## EFNA3 Ephrin-A3, Homo sapiens

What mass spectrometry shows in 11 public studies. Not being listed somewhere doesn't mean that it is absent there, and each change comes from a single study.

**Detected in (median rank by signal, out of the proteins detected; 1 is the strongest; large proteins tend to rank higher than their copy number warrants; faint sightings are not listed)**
• cerebrospinal fluid | rank 660 of 1200 (6 studies, 500 to 870)
• Merkel cell carcinoma xenograft tumor (Homo sapiens with Mus musculus) | rank 6100 of 11000 (1 study)

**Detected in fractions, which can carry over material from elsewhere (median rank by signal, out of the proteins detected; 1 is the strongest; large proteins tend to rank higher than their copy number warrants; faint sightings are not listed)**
• colorectal cancer organoids, culture medium | rank 750 of 3700 (1 study)
• NB-EBC1 cells, plasma membrane | rank 1100 of 5000 (1 study)

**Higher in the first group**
• microsatellite stable colorectal cancer vs healthy colon [newly synthesized secreted proteins in culture medium of patient-derived colon organoids]: 30x (n=3)
• cortical organoids (IDMA medium) vs undifferentiated iPSCs [10-week cortical organoids differentiated from human induced pluripotent stem cells vs human induced pluripotent stem cells (UCLiOO017-A-1 line)]: quantified only in IDMA organoid (n=3)